Endogenous peptides in human blood serum from people with and without steatotic liver disease

Serum from people with metabolic dysfunction-associated steatotic liver disease (MASLD) and from healthy controls was extracted with acetonitrile. The solvent precipitates large, abundant proteins such as albumin and leaves the naturally occurring low-molecular-weight peptides, which were sequenced by LC-MS/MS without enzymatic digestion. Each protein is therefore represented by the circulating fragments derived from it rather than by the intact molecule.

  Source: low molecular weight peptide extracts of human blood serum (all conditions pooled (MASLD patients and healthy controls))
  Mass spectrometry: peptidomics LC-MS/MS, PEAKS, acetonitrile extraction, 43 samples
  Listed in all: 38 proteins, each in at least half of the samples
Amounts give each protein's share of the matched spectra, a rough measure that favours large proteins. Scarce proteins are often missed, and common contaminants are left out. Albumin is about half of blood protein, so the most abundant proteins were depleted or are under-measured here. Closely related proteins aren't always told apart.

  Fibrinogen alpha chain (FGA) [P02671] — 28%
  Inter-alpha-trypsin inhibitor heavy chain H4 (ITIH4) [Q14624] — 11%, detected in 41 of 43
  Complement C3 (C3) [P01024] — 9.2%
  Apolipoprotein C-I (APOC1) [P02654] — 7.7%
  Apolipoprotein A-IV (APOA4) [P06727] — 5.2%, detected in 38 of 43
  Kininogen-1 (KNG1) [P01042] — 4.7%
  Prothrombin (F2) [P00734] — 4.7%, detected in 42 of 43
  Complement C4-A (C4A/C4B) [P0C0L4] — 4.5%
  Fibrinogen beta chain (FGB) [P02675] — 2.1%, detected in 39 of 43
  Apolipoprotein A-I (APOA1) [P02647] — 2.1%, detected in 41 of 43
  Apolipoprotein C-III (APOC3) [P02656] — 2.1%
  Apolipoprotein E (APOE) [P02649] — 1.9%, detected in 42 of 43
  Clusterin (CLU) [P10909] — 1.7%, detected in 42 of 43
  Coagulation factor XIII A chain (F13A1) [P00488] — 1.6%, detected in 40 of 43
  Transthyretin (TTR) [P02766] — 1.5%
  Vitronectin (VTN) [P04004] — 1.4%, detected in 42 of 43
  Serglycin (SRGN) [P10124] — 1.3%, detected in 41 of 43
  Alpha-1-antitrypsin (SERPINA1) [P01009] — 1.2%
  Thymosin beta-4 (TMSB4X) [P62328] — 0.97%, detected in 42 of 43
  Alpha-2-HS-glycoprotein (AHSG) [P02765] — 0.93%, detected in 41 of 43
  Zyxin (ZYX) [Q15942] — 0.83%, detected in 35 of 43
  Albumin (ALB) [P02768] — 0.76%
  Caveolae-associated protein 2 (CAVIN2) [O95810] — 0.7%, detected in 34 of 43
  Apolipoprotein A-II (APOA2) [P02652] — 0.53%, detected in 41 of 43
  Sulfhydryl oxidase 1 (QSOX1) [O00391] — 0.45%, detected in 35 of 43
  Alpha-2-macroglobulin (A2M) [P01023] — 0.4%, detected in 41 of 43
  Apolipoprotein C-II (APOC2) [P02655] — 0.34%, detected in 41 of 43
  Apolipoprotein L1 (APOL1) [O14791] — 0.26%, detected in 42 of 43
  Coagulation factor V (F5) [P12259] — 0.16%, detected in 33 of 43
  PDZ and LIM domain protein 1 (PDLIM1) [O00151] — 0.15%, detected in 32 of 43
  Fibrinogen gamma chain (FGG) [P02679] — 0.15%, detected in 32 of 43
  Extracellular matrix protein 1 (ECM1) [Q16610] — 0.15%, detected in 26 of 43
  Actin, cytoplasmic 1 (ACTB/ACTG1) [P60709] — 0.12%, detected in 35 of 43
  Angiotensinogen (AGT) [P01019] — 0.12%, detected in 32 of 43
  Multimerin-1 (MMRN1) [Q13201] — 0.11%, detected in 31 of 43
  Apolipoprotein F (APOF) [Q13790] — 0.096%, detected in 23 of 43
  Matrix Gla protein (MGP) [P08493] — 0.081%, detected in 26 of 43
  Complement factor H-related protein 1 (CFHR1) [Q03591] — 0.067%, detected in 27 of 43

Fibrinogen alpha chain leads the list, as expected for serum, where clotting cleaves fibrinopeptides from fibrinogen. Several apolipoproteins rank high, including C-I, A-IV, C-III and E. Peptides from serglycin, zyxin, thymosin beta-4, caveolae-associated protein 2 and multimerin-1 most likely come from platelets activated during clotting, so they reflect how the serum was prepared as well as circulating levels. Values are each protein's share of the identified spectra, not concentrations.